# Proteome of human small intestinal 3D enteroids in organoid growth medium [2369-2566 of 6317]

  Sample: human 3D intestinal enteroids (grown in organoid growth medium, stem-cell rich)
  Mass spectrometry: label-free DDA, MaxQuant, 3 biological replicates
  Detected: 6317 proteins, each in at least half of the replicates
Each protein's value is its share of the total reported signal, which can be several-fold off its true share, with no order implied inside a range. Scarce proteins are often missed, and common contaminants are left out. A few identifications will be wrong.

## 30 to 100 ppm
  ACOT13
  ADPRS
  AGPAT5
  ALDH1L1
  ALG1
  ALG13
  ANKHD1
  ANKRD11
  APC
  ARFGAP3
  ARHGEF10L
  ARMC1
  ATP6V1D
  ATP6V1F
  AUP1
  BCKDHA
  BDH2
  BMS1
  CADM4
  CBR4
  CD46
  CDCP1
  CDKN2AIP
  CEACAM1
  CERS6
  CHMP2A
  CNOT9
  CNPY3
  COG8
  COMMD9
  COPS7A
  COPS8
  COQ9
  CPPED1
  CPSF2
  CTPS2
  CUL4B
  CUTA
  CXADR
  DCUN1D1
  DDR1
  DDX47
  DGAT1
  DNAJC7
  DOP1B
  EIF1
  ELOVL5
  ELP1
  ENY2
  ERBIN
  EXOC5
  EXOC8
  EXOSC2
  EXOSC4
  EXOSC6
  FAM107B
  FAM3B
  FBXO22
  FCSK
  FNTA
  FTO
  FXN
  GALNT12
  GBA2
  GCC2
  GNAQ
  GNE
  GNL3
  GOLGA3
  GRK2
  HDGFL2
  HDHD2
  HOOK1
  HSP90AB4P
  IK
  INPP1
  IRGQ
  KCMF1
  LANCL1
  LARS2
  LGALS1
  LSM5
  LUZP1
  MAP7
  MARS2
  MFAP1
  MFSD10
  MIA2
  MICU1
  MINK1
  MPDU1
  MRPL23
  MRPL28
  MRPL45
  MRPS2
  MRPS25
  MRPS5
  MRTO4
  MT-ND5
  MTARC2
  MTCH1
  MYADM
  MYCBP
  NAA25
  NAGA
  NDUFB7
  NDUFC2/NDUFC2-KCTD14
  NDUFS5
  NFS1
  NIBAN1
  NIFK
  NOC3L
  NOP9
  NPM3
  NUDCD1
  NUMB
  NUP50
  NUP85
  NXF1
  OSBPL8
  OVCA2
  PAK4
  PAPSS1
  PDHX
  PDLIM7
  PGPEP1
  PHKB
  PIGT
  PITHD1
  PLAA
  PLBD2
  PNKP
  PPFIA1
  PRPF3
  PRR5-ARHGAP8
  PSMB9
  PSPH
  PTPRF
  RAB13
  RAB27B
  RAB3D
  RAC2
  RAE1
  RALGAPB
  RBM17
  RETREG3
  REXO4
  RFC5
  RHPN2
  ROCK1
  RPP30
  RPS6KA3
  RRP9
  RSU1
  S100A4
  SBF1
  SCPEP1
  SCRN2
  SDC1
  SDF2L1
  SEC24D
  SEC61G
  SELENOO
  SLC12A7
  SLC30A1
  SLC9A3
  SMARCC1
  SRSF11
  SSH3
  STARD10
  STUB1
  STX6
  STXBP3
  TAP1
  TM9SF1
  TMED5
  TMX2
  TNFRSF10B
  TOMM5
  TPPP
  TPRN
  TRRAP
  TSR1
  TUBB2A
  TXLNA
  UBQLN4
  UFSP2
  UROD
  UTP20
  VAC14
  VARS2
  VBP1
  VRK1
  WDR3
  WDR36
  XPNPEP3
  XRCC4
  ZFR